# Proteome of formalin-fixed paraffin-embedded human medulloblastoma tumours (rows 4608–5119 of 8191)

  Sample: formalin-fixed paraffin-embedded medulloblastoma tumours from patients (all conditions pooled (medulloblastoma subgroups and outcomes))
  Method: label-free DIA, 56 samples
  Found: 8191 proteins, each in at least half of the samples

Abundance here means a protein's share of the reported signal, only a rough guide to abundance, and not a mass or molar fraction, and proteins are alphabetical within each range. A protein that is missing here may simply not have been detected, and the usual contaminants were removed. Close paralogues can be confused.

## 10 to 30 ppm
AATF; ABCB6; ABCC1; ABCG2; ABHD6; ACAD10; ACBD5; ACE; ACOT8; ACSL4; ACSS1; ACTR6; ADAM17; ADCY5; AGPAT3; AKAP10; AKT1; ALG14; ALG5; AMPD3; AMZ2; ANAPC4; ANGPTL2.
ANKRD13A; ANO10; AP1S1; AP3S2; AP5M1; APAF1; APC; APLP2; APOL2; ARFGEF1; ARHGEF17; ARHGEF18; ARHGEF40; ARL10; ARL6IP4; ARMC10; ARSD; ATAD2; ATAD2B; ATE1; ATF2; ATG9A; B3GALT6.
B4GAT1; BAD; BAG2; BAZ2B; BBS1; BBS2; BCAN; BCAT1; BCL2L13; BCL9L; BLOC1S2; BLTP1; BORCS7; BPNT2; BRWD3; BSDC1; BTD; C1R; C2orf49; C8B; CAB39L; CACHD1; CALCOCO1.
CAND2; CAPN7; CAPS; CBARP; CCDC127; CCDC43; CCDC71L; CCM2; CCND2; CD163; CD63; CD74; CD93; CDC16; CDC34; CDK12; CDK19; CELSR2; CEND1; CEP76; CHCHD2; CHMP4A; CHN1.
CHRM3; CHUK; CLIC6; CLPTM1; CMPK2; CNKSR2; CNOT6; CNOT8; CNPY3; COA3; COL4A3; COL5A3; COMMD10; COMMD4; COQ5; CRADD; CRELD1; CRLF3; CST3; CWC25; CYBB; CYLD; CYP7B1.
DAPK1; DCAF13; DCBLD2; DCP1B; DCP2; DDX10; DECR2; DENND11; DENND1A; DENND4B; DEPDC5; DGCR8; DHX33; DHX34; DHX35; DIP2A; DIRAS2; DISP2; DLG2; DLG4; DLG5; DMD; DMXL1.
DNAJA4; DNAJC17; DNAJC2; DNAJC3; DNTTIP2; DOCK1; DYNLL1; EDEM3; EFR3B; ELAC1; EMC3; EMC6; EML1; EPHA2; EPN2; ERGIC3; ERLEC1; EXOC6; EXOSC1; EXTL2; F8A1; FAM107B; FAM234B.
FASTKD5; FBXW11; FCGRT; FCHSD2; FHIP2A; FMN2; FNDC3A; FRMD8; GABBR2; GAMT; GBA2; GCFC2; GDE1; GEMIN2; GET1; GFER; GHITM; GINS4; GLA; GNL3L; GNPDA2; GPATCH8; GRIP1.
GSDMD; HABP4; HAUS6; HELLS; HELZ; HEPACAM; HERC2; HKDC1; HMCES; HMG20B; HMGCL; HMGN4; HSCB; HSF1; HSPB6; IFT52; IFT74; IGFBP5; IGLV2-8; IGLV4-69; IGLV9-49; IMPACT; INO80.
INPP5A; INTS12; INTS14; INTS4; INTS6; INTS8; INTS9; IP6K1; IREB2; JMJD7; KANSL1; KATNB1; KCTD21; KCTD5; KCTD6; KDM5B; KDM8; KIAA0930; KIAA1143; KIAA2013; KIF13B; KIF3B; KPTN.
KRAS; KRI1; L3MBTL3; LAMTOR5; LIPA; LMTK2; LTN1; MAEA; MAFG; MAIP1; MAN2A2; MAPK12; MAPKAPK2; MB21D2; MEAK7; MED15; MED30; MED4; METTL9; MEX3D; MICU1; MLF2; MLST8.
MORF4L1; MPDU1; MPHOSPH6; MRNIP; MRPL10; MRPL12; MRPL34; MRPL49; MRPS21; MT-ND5; MTMR6; MYCBP; MYH13; MYO7A; NCAPD3; NCEH1; NCOA6; NCOA7; NDUFAF7; NDUFS6; NDUFV3; NEK1; NIFK.
NKRF; NKTR; NOC3L; NOL4; NOL6; NOPCHAP1; NPC1; NPR2; NQO1; NRBP2; NT5DC3; NT5E; NUDT12; NUMBL; NUSAP1; OS9; OSBPL11; OTUD7B; OTULINL; OXA1L; OXR1; PACSIN1; PALS1.
PANK2; PAPSS2; PARN; PASK; PCDH1; PCM1; PDE2A; PDE4DIP; PDLIM3; PDZD8; PHF23; PIAS1; PIAS2; PIK3C3; PKLR; PLEKHO1; PLIN2; PLPP6; PNMA8B; POLA2; POLD3; POLG; POLR1A.
POLR3E; POM121; PPFIBP1; PPHLN1; PPM1H; PPP1R12C; PPP2CA; PPP2CB; PPP3CC; PPP4R2; PRDM2; PREPL; PRKX; PRMT6; PRR12; PSD3; PTPN9; PTPRC; PTRH2; QPRT; QSOX2; RAB13; RAB22A.
RAB3D; RAC2; RACGAP1; RADIL; RAPGEF2; RAPH1; RASA4; RBFOX1; RCCD1; REPIN1; REXO2; RFX5; RGS17; RHBDD1; RHBDD2; RMC1; RNF34; RNF41; RPF1; RPP38; RPS19BP1; RPUSD2; RSBN1L.
RSRC1; RTF2; RTN4RL2; S100A13; SAA4; SACS; SCAPER; SCN8A; SCO2; SDAD1; SDHAF1; SELENOT; SERPINA5; SETDB1; SFSWAP; SGCD; SGIP1; SH3KBP1; SIAE; SLAIN1; SLC1A5; SLC27A3; SLC44A1.
SLC7A1; SLC8A1; SMARCAD1; SNCB; SNIP1; SNTA1; SOX4; SPARCL1; SPG21; SPG7; SPOCK1; SPRYD3; SRP19; SRXN1; SSH2; ST7; STEEP1; STIM1; STK11IP; STRADA; STX17; STX1A; STX6.
STXBP5; SUPT3H; SURF1; SUSD2; SVIL; SYK; SYNPO; SYNPO2; TAF1; TAF2; TAMM41; TANK; TAOK3; TAP2; TATDN3; TAX1BP3; TBC1D10A; TBC1D22A; TBK1; TCEA2; TCF4; TDP1; TECPR1.
TENM1; TEX264; TEX30; TGFB1; TIMELESS; TIMM29; TIMP3; TMCC3; TMED7; TMEM126A; TMEM132E; TMEM177; TMEM245; TMEM35A; TMEM65; TMEM70; TMTC4; TNRC6B; TNRC6C; TNS3; TPD52; TPMT; TRAPPC11.
TRAPPC2L; TRIM26; TRIM4; TRIM46; TRIM47; TRIM65; TRIOBP; TRIP11; TSC22D4; TTC19; TTC9; TTL; TTYH1; TUBGCP6; TUT4; TXNDC15; TXNL4A; UAP1; UCK1; UNC13B; UNK; UQCR10; USE1.
USP46; UTP14A; UTP20; UTP3; UXT; VAMP2; VPS35L; VTI1A; WAC; WDHD1; WDR45B; WDR76; WFIKKN2; WLS; YEATS2; YIF1A; YJU2; ZDHHC17; ZFYVE1; ZGPAT; ZKSCAN8; ZNF146; ZNF362.
ZNF423; ZNF512B; ZNF574; ZNF598; ZNF627; ZNRF2.